Caenorhabditis elegans ddx-27 – RNA helicase [Q95XM9]

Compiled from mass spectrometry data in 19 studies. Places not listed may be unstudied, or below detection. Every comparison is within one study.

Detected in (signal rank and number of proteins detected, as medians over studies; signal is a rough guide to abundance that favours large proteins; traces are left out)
  gonad	#360 of 2500 (1 study)
  young adult	#980 of 5200 (2 studies, 540 to 1400)
  whole animal	#1200 of 5000 (3 studies, 910 to 1400)
  whole body	#1400 of 5100 (4 studies, 420 to 2000)
  larva	#1200 of 3300 (1 study)
  whole organism	#1800 of 4500 (5 studies, 1000 to 2500)

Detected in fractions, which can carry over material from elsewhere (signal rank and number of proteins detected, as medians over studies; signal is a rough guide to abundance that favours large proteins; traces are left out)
  whole animal, insoluble fraction	#1200 of 3900 (1 study)

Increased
  L3 larvae (exiting dauer) vs dauer larvae, in whole daf-2(e1370) mutant Caenorhabditis elegans larvae: 16× (n=3)
  added Hsp16.2 vs no added chaperone, in insoluble fraction of lysate from non-synchronized hsp-17 deletion Caenorhabditis elegans heated at 37 °C: 6.2× (n=4)
  ncl-1 RNAi vs control RNAi at adult day 12, in whole adult Caenorhabditis elegans worms fed E. coli HT115: 2.1× (n=5)

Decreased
  UV-B (60 mJ/cm2, 6 h) vs mock treatment, in whole L1 larvae of Caenorhabditis elegans (wild type N2): 1.9× (n=5)
  day 6 vs day 0, wild type, in insoluble protein aggregates from Caenorhabditis elegans: 1.8× (n=3)
  added Hsp17 vs no added chaperone, in soluble fraction of lysate from non-synchronized hsp-17 deletion Caenorhabditis elegans heated at 37 °C: 1.7× (n=4)
  day 5 vs day 1 of adulthood, wild type, in whole adult C. elegans worms: 1.7× (n=4)

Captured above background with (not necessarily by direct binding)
  UV-crosslinked vs non-crosslinked oligo(dT) capture, wild type, in oligo(dT) pull-downs from young adult wild-type Caenorhabditis elegans worms: 6.3× (n=2)

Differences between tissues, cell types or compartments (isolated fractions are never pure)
  gonad vs intestine, single-worm tissue, in Caenorhabditis elegans: 68× higher (n=6)
  gonad vs intestine, tissue pooled from five worms, in Caenorhabditis elegans: 4.7× higher (n=4)
  gonad vs intestine, in Caenorhabditis elegans: 46× higher (n=3)